## CACNB1 (Calcium channel voltage-dependent subunit beta 1), Gallus gallus [A0A3Q2TTX7]

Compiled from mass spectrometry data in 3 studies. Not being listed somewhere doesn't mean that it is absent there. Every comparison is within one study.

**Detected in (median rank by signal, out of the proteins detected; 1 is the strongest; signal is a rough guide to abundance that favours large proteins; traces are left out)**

breast muscle — #330 of 1300 (1 study)
brain — #2800 of 6300 (1 study)

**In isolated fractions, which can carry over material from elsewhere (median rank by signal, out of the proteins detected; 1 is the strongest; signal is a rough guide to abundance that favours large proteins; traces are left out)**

pectoralis major muscle, sarcoplasmic reticulum — #92 of 1700 (1 study)